== Fut9 4-galactosyl-N-acetylglucosaminide 3-alpha-L-fucosyltransferase 9 in Mus musculus ==

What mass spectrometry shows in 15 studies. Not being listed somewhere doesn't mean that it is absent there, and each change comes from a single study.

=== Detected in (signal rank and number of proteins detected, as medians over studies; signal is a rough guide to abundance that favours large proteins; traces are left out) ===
  astrocytes — #2100 of 6200 (1 study)
  forebrain excitatory neurons — #2000 of 4700 (1 study)
  kidney tubules — #3000 of 6100 (2 studies, 2900 to 3200)
  kidney — #3800 of 7100 (6 studies, 3300 to 4900)
  brain — #4900 of 9400 (3 studies, 2900 to 6600)
  spinal cord stem cell cultures — #4700 of 7700 (1 study)
  primary neurons — #5800 of 9200 (1 study)

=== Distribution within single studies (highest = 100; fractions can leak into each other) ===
  kidney 100, brain 48, liver 29

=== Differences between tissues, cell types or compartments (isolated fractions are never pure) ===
  Mus musculus; kidney vs brain: 2× higher (n=2)
  Mus musculus nuclear extract; kidney vs liver, ZT4: quantified only in Kidney ZT4 (n=3)
  Mus musculus nuclear extract; kidney vs liver, ZT7: quantified only in Kidney ZT7 (n=3)